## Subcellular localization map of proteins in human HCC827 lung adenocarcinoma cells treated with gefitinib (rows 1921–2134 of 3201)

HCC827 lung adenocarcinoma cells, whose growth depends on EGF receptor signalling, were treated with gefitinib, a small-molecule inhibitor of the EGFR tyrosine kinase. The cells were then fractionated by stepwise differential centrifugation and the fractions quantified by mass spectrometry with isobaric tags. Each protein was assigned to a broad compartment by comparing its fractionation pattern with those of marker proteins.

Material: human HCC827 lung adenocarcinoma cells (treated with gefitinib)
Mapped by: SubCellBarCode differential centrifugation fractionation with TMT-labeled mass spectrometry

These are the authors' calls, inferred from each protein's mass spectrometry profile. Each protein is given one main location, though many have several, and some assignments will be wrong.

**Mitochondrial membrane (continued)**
Proton-coupled zinc antiporter SLC30A9, mitochondrial (SLC30A9) [Q6PML9]; Choline transporter-like protein 1 (SLC44A1) [Q8WWI5]; Small integral membrane protein 12 (SMIM12) [Q96EX1]: UniProt gives membrane; Small integral membrane protein 20 (SMIM20) [Q8N5G0]; Mitochondrial inner membrane m-AAA protease component paraplegin (SPG7) [Q9UQ90]; Stomatin-like protein 2, mitochondrial (STOML2) [Q9UJZ1]; Surfeit locus protein 1 (SURF1) [Q15526]; Phosphatidate cytidylyltransferase, mitochondrial (TAMM41) [Q96BW9]; Tudor and KH domain-containing protein (TDRKH) [Q9Y2W6]; Mitochondrial import inner membrane translocase subunit Tim10 (TIMM10) [P62072]; Mitochondrial import inner membrane translocase subunit Tim17-A (TIMM17A) [Q99595]; Mitochondrial import inner membrane translocase subunit Tim17-B (TIMM17B) [O60830]; Mitochondrial import inner membrane translocase subunit Tim21 (TIMM21) [Q9BVV7]; Mitochondrial import inner membrane translocase subunit Tim22 (TIMM22) [Q9Y584]; Mitochondrial import inner membrane translocase subunit TIM44 (TIMM44) [O43615]; Mitochondrial import inner membrane translocase subunit TIM50 (TIMM50) [Q3ZCQ8]; Mitochondrial import inner membrane translocase subunit Tim9 (TIMM9) [Q9Y5J7]; Complex I assembly factor TIMMDC1, mitochondrial (TIMMDC1) [Q9NPL8]; Transmembrane protein 11, mitochondrial (TMEM11) [P17152]; Transmembrane protein 126A (TMEM126A) [Q9H061]; Complex I assembly factor TMEM126B, mitochondrial (TMEM126B) [Q8IUX1]; Transmembrane protein 143 (TMEM143) [Q96AN5]: UniProt gives membrane; Transmembrane protein 160 (TMEM160) [Q9NX00].
Transmembrane protein 177 (TMEM177) [Q53S58]; Transmembrane protein 242 (TMEM242) [Q9NWH2]; Dolichyl-diphosphooligosaccharide--protein glycosyltransferase subunit TMEM258 (TMEM258) [P61165]: UniProt gives membrane and endoplasmic reticulum; Transmembrane protein 65 (TMEM65) [Q6PI78]; Transmembrane protein 70, mitochondrial (TMEM70) [Q9BUB7]; Mitochondrial import receptor subunit TOM20 homolog (TOMM20) [Q15388]; Mitochondrial import receptor subunit TOM22 homolog (TOMM22) [Q9NS69]; Mitochondrial import receptor subunit TOM40 homolog (TOMM40) [O96008]; Mitochondrial import receptor subunit TOM5 homolog (TOMM5) [Q8N4H5]; TraB domain-containing protein (TRABD) [Q9H4I3]; Translocator protein (TSPO) [P30536]; Ubiquinol-cytochrome c reductase complex assembly factor 1 (UQCC1) [Q9NVA1]; Ubiquinol-cytochrome c reductase complex assembly factor 2 (UQCC2) [Q9BRT2]; Cytochrome b-c1 complex subunit 9 (UQCR10) [Q9UDW1]; Cytochrome b-c1 complex subunit 7 (UQCRB) [P14927]; Cytochrome b-c1 complex subunit 1, mitochondrial (UQCRC1) [P31930]; Cytochrome b-c1 complex subunit 2, mitochondrial (UQCRC2) [P22695]; Cytochrome b-c1 complex subunit Rieske, mitochondrial (UQCRFS1) [P47985]; Cytochrome b-c1 complex subunit 6, mitochondrial (UQCRH) [P07919]; Cytochrome b-c1 complex subunit 8 (UQCRQ) [O14949]; Ubiquitin carboxyl-terminal hydrolase 30 (USP30) [Q70CQ3]; Non-selective voltage-gated ion channel VDAC1 (VDAC1) [P21796]; Non-selective voltage-gated ion channel VDAC2 (VDAC2) [P45880].
Non-selective voltage-gated ion channel VDAC3 (VDAC3) [Q9Y277]; Endoribonuclease YbeY (YBEY) [P58557]: UniProt gives nucleus; ATP-dependent zinc metalloprotease YME1L1 (YME1L1) [Q96TA2].

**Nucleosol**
ATP-binding cassette sub-family F member 2 (ABCF2) [Q9UG63]; Tartrate-resistant acid phosphatase type 5 (ACP5) [P13686]: UniProt gives lysosome; Actin filament-associated protein 1 (AFAP1) [Q8N556]: UniProt gives cytoplasm and cytoskeleton; AF4/FMR2 family member 4 (AFF4) [Q9UHB7]; Angiogenic factor with G patch and FHA domains 1 (AGGF1) [Q8N302]: UniProt gives cytoplasm and secreted; Neuroblast differentiation-associated protein AHNAK (AHNAK) [Q09666]; Protein AHNAK2 (AHNAK2) [Q8IVF2]; Adenylate kinase 2, mitochondrial (AK2) [P54819]: UniProt gives mitochondrion; A-kinase anchor protein 8-like (AKAP8L) [Q9ULX6]; RNA demethylase ALKBH5 (ALKBH5) [Q6P6C2]; Activating molecule in BECN1-regulated autophagy protein 1 (AMBRA1) [Q9C0C7]; Protein angel homolog 2 (ANGEL2) [Q5VTE6]; Anillin (ANLN) [Q9NQW6]; Adenomatous polyposis coli protein (APC) [P25054]: UniProt gives cell junction and adherens junction; Arginine and glutamate-rich protein 1 (ARGLU1) [Q9NWB6]; AT-rich interactive domain-containing protein 1A (ARID1A) [O14497]; AT-rich interactive domain-containing protein 1B (ARID1B) [Q8NFD5]; AT-rich interactive domain-containing protein 3A (ARID3A) [Q99856]; AT-rich interactive domain-containing protein 4B (ARID4B) [Q4LE39]; Aryl hydrocarbon receptor nuclear translocator (ARNT) [P27540]; Arylsulfatase A (ARSA) [P15289]: UniProt gives endoplasmic reticulum and lysosome; Arylsulfatase B (ARSB) [P15848]: UniProt gives lysosome and cell surface; Ankyrin repeat and SOCS box protein 7 (ASB7) [Q9H672].
Set1/Ash2 histone methyltransferase complex subunit ASH2 (ASH2L) [Q9UBL3]; Cyclic AMP-dependent transcription factor ATF-1 (ATF1) [P18846]; Activating transcription factor 7-interacting protein 1 (ATF7IP) [Q6VMQ6]; Serine/threonine-protein kinase ATR (ATR) [Q13535]; Ataxin-1 (ATXN1) [P54253]; BAG family molecular chaperone regulator 4 (BAG4) [O95429]: UniProt gives cytoplasm; B-cell CLL/lymphoma 9 protein (BCL9) [O00512]; Biorientation of chromosomes in cell division protein 1-like 1 (BOD1L1) [Q8NFC6]; Breast cancer type 2 susceptibility protein (BRCA2) [P51587]; Bromodomain-containing protein 2 (BRD2) [P25440]; Bromodomain-containing protein 3 (BRD3) [Q15059]; Bromodomain-containing protein 4 (BRD4) [O60885]; Bromodomain-containing protein 8 (BRD8) [Q9H0E9]; Biotinidase (BTD) [P43251]: UniProt gives secreted and extracellular space; UPF0547 protein C16orf87 (C16orf87) [Q6PH81]; UPF0688 protein C1orf174 (C1orf174) [Q8IYL3]; Ashwin (C2orf49) [Q9BVC5]; Uncharacterized protein C9orf85 (C9orf85) [Q96MD7]; Calreticulin (CALR) [P27797]: UniProt gives endoplasmic reticulum and cytoplasm; Calumenin (CALU) [O43852]: UniProt gives endoplasmic reticulum and Golgi; Chromobox protein homolog 3 (CBX3) [Q13185]; Cell division cycle and apoptosis regulator protein 1 (CCAR1) [Q8IX12]: UniProt gives cytoplasm and perinuclear region; Cell cycle and apoptosis regulator protein 2 (CCAR2) [Q8N163].
Coiled-coil domain-containing protein 117 (CCDC117) [Q8IWD4]; Coiled-coil domain-containing protein 82 (CCDC82) [Q8N4S0]; G1/S-specific cyclin-E2 (CCNE2) [O96020]; Cyclin-H (CCNH) [P51946]; Cyclin-K (CCNK) [O75909]; Cyclin-L1 (CCNL1) [Q9UK58]; Cyclin-L2 (CCNL2) [Q96S94]; Cyclin-T1 (CCNT1) [O60563]; Cyclin-T2 (CCNT2) [O60583]; Parafibromin (CDC73) [Q6P1J9]; Cyclin-dependent kinase 11A (CDK11A) [Q9UQ88]; Cyclin-dependent kinase 11B (CDK11B) [P21127]; Cyclin-dependent kinase 12 (CDK12) [Q9NYV4]; Cyclin-dependent kinase 7 (CDK7) [P50613]; Cyclin-dependent kinase 8 (CDK8) [P49336]; Cyclin-dependent kinase 9 (CDK9) [P50750]; CDKN2A-interacting protein (CDKN2AIP) [Q9NXV6]; DNA replication factor Cdt1 (CDT1) [Q9H211]; Carboxylesterase 3 (CES3) [Q6UWW8]: UniProt gives endoplasmic reticulum; CGG triplet repeat-binding protein 1 (CGGBP1) [Q9UFW8]; Coiled-coil-helix-coiled-coil-helix domain-containing protein 2 (CHCHD2) [Q9Y6H1]; Chromodomain-helicase-DNA-binding protein 8 (CHD8) [Q9HCK8]; Chromodomain-helicase-DNA-binding protein 9 (CHD9) [Q3L8U1].
Chitinase domain-containing protein 1 (CHID1) [Q9BWS9]: UniProt gives secreted and lysosome; Chromosome transmission fidelity protein 18 homolog (CHTF18) [Q8WVB6]; Protein capicua homolog (CIC) [Q96RK0]; Corepressor interacting with RBPJ 1 (CIR1) [Q86X95]; Bis(monoacylglycero)phosphate synthase CLN5 (CLN5) [O75503]: UniProt gives lysosome and membrane; Claspin (CLSPN) [Q9HAW4]; Protein canopy homolog 2 (CNPY2) [Q9Y2B0]: UniProt gives endoplasmic reticulum; Protein canopy homolog 3 (CNPY3) [Q9BT09]: UniProt gives endoplasmic reticulum; Protein canopy homolog 4 (CNPY4) [Q8N129]: UniProt gives secreted; Cytochrome c oxidase assembly factor 4 homolog, mitochondrial (COA4) [Q9NYJ1]: UniProt gives mitochondrion; Cytochrome c oxidase assembly factor 5 (COA5) [Q86WW8]; Cytochrome c oxidase assembly factor 7 (COA7) [Q96BR5]: UniProt gives mitochondrion; Protein cordon-bleu (COBL) [O75128]: UniProt gives cell membrane and cytoplasm; Collagen alpha-1(VI) chain (COL6A1) [P12109]: UniProt gives secreted and extracellular space; Coronin-1C (CORO1C) [Q9ULV4]: UniProt gives cell membrane and cell projection; Cytochrome c oxidase copper chaperone (COX17) [Q14061]: UniProt gives mitochondrion and cytoplasm; Cytochrome c oxidase assembly protein COX19 (COX19) [Q49B96]: UniProt gives cytoplasm and cytosol; Oxygen-dependent coproporphyrinogen-III oxidase, mitochondrial (CPOX) [P36551]: UniProt gives mitochondrion; Cleavage and polyadenylation specificity factor subunit 6 (CPSF6) [Q16630]; Cleavage and polyadenylation specificity factor subunit 7 (CPSF7) [Q8N684]; CREB-binding protein (CREBBP) [Q92793]; Protein disulfide isomerase CRELD2 (CRELD2) [Q6UXH1]: UniProt gives endoplasmic reticulum; Casein kinase II subunit alpha (CSNK2A1) [P68400].
Centrosome and spindle pole-associated protein 1 (CSPP1) [Q1MSJ5]: UniProt gives cytoplasm and cytoskeleton; C-terminal-binding protein 1 (CTBP1) [Q13363]; Di-N-acetylchitobiase (CTBS) [Q01459]: UniProt gives lysosome; RNA polymerase II subunit A C-terminal domain phosphatase (CTDP1) [Q9Y5B0]; Beta-catenin-like protein 1 (CTNNBL1) [Q8WYA6]; RNA polymerase-associated protein CTR9 homolog (CTR9) [Q6PD62]; Lysosomal protective protein (CTSA) [P10619]: UniProt gives lysosome; Cathepsin B (CTSB) [P07858]: UniProt gives lysosome and melanosome; Dipeptidyl peptidase 1 (CTSC) [P53634]: UniProt gives lysosome; Cathepsin D (CTSD) [P07339]: UniProt gives lysosome and melanosome; Pro-cathepsin H (CTSH) [P09668]: UniProt gives lysosome; Spliceosome-associated protein CWC15 homolog (CWC15) [Q9P013]; Spliceosome-associated protein CWC27 homolog (CWC27) [Q6UX04]; CWF19-like protein 2 (CWF19L2) [Q2TBE0]; CXXC-type zinc finger protein 1 (CXXC1) [Q9P0U4]; CXXC-type zinc finger protein 5 (CXXC5) [Q7LFL8]; Disabled homolog 2 (DAB2) [P98082]: UniProt gives cytoplasm and cytoplasmic vesicle; Death-associated protein kinase 3 (DAPK3) [O43293]; Drebrin (DBN1) [Q16643]: UniProt gives cytoplasm and cell projection; DDB1- and CUL4-associated factor 15 (DCAF15) [Q66K64]; DDB1- and CUL4-associated factor 5 (DCAF5) [Q96JK2]; DDB1- and CUL4-associated factor 6 (DCAF6) [Q58WW2]; DET1- and DDB1-associated protein 1 (DDA1) [Q9BW61].
ATP-dependent RNA helicase DDX1 (DDX1) [Q92499]; ATP-dependent RNA helicase DDX42 (DDX42) [Q86XP3]; Probable ATP-dependent RNA helicase DDX46 (DDX46) [Q7L014]; Protein DEK (DEK) [P35659]; Probable ATP-dependent RNA helicase DHX35 (DHX35) [Q9H5Z1]; Pre-mRNA-splicing factor ATP-dependent RNA helicase PRP16 (DHX38) [Q92620]; Probable ATP-dependent RNA helicase DHX40 (DHX40) [Q8IX18]; Diablo IAP-binding mitochondrial protein (DIABLO) [Q9NR28]: UniProt gives mitochondrion and cytoplasm; Death-inducer obliterator 1 (DIDO1) [Q9BTC0]; Deoxyribonuclease-2-alpha (DNASE2) [O00115]: UniProt gives lysosome; DNA (cytosine-5)-methyltransferase 1 (DNMT1) [P26358]; Zinc finger protein neuro-d4 (DPF1) [Q92782]; Zinc finger protein ubi-d4 (DPF2) [Q92785]; Transcription factor E2F1 (E2F1) [Q01094]; Transcription factor E2F3 (E2F3) [O00716]; Transcription factor E2F8 (E2F8) [A0AVK6]; Eukaryotic translation initiation factor 3 subunit J (EIF3J) [O75822]: UniProt gives cytoplasm; Eukaryotic translation initiation factor 4B (EIF4B) [P23588]; Eukaryotic translation initiation factor 4E type 2 (EIF4E2) [O60573]: UniProt gives cytoplasm and p-body; Eukaryotic translation initiation factor 4 gamma 2 (EIF4G2) [P78344]; ETS-related transcription factor Elf-1 (ELF1) [P32519]; ETS-related transcription factor Elf-2 (ELF2) [Q15723]; RNA polymerase II elongation factor ELL2 (ELL2) [O00472].
Endonuclease G, mitochondrial (ENDOG) [Q14249]: UniProt gives mitochondrion; EGF domain-specific O-linked N-acetylglucosamine transferase (EOGT) [Q5NDL2]: UniProt gives endoplasmic reticulum; Histone acetyltransferase p300 (EP300) [Q09472]; EPM2A-interacting protein 1 (EPM2AIP1) [Q7L775]: UniProt gives endoplasmic reticulum; Epidermal growth factor receptor substrate 15 (EPS15) [P42566]: UniProt gives cytoplasm and cell membrane; Endoplasmic reticulum aminopeptidase 1 (ERAP1) [Q9NZ08]: UniProt gives endoplasmic reticulum; General transcription and DNA repair factor IIH helicase subunit XPD (ERCC2) [P18074]; General transcription and DNA repair factor IIH helicase/translocase subunit XPB (ERCC3) [P19447]; DNA excision repair protein ERCC-8 (ERCC8) [Q13216]; ETS domain-containing transcription factor ERF (ERF) [P50548]; Endoplasmic reticulum resident protein 29 (ERP29) [P30040]: UniProt gives endoplasmic reticulum and melanosome; Ewing's tumor-associated antigen 1 (ETAA1) [Q9NY74]; ETS translocation variant 3 (ETV3) [P41162]; Protein FAM133B (FAM133B) [Q5BKY9]; Protein FAM136A (FAM136A) [Q96C01]; Soluble lamin-associated protein of 75 kDa (FAM169A) [Q9Y6X4]; Protein FAM193A (FAM193A) [P78312]; Protein FAM76A (FAM76A) [Q8TAV0]; Protein FAM76B (FAM76B) [Q5HYJ3]; Protein FAM98B (FAM98B) [Q52LJ0]; Fanconi anemia group B protein (FANCB) [Q8NB91]; Phenylalanine--tRNA ligase alpha subunit (FARSA) [Q9Y285]: UniProt gives cytoplasm; Phenylalanine--tRNA ligase beta subunit (FARSB) [Q9NSD9]: UniProt gives cytoplasm.
F-box/LRR-repeat protein 19 (FBXL19) [Q6PCT2]; F-box only protein 38 (FBXO38) [Q6PIJ6]; Peptidyl-prolyl cis-trans isomerase FKBP10 (FKBP10) [Q96AY3]: UniProt gives endoplasmic reticulum; Peptidyl-prolyl cis-trans isomerase FKBP14 (FKBP14) [Q9NWM8]: UniProt gives endoplasmic reticulum.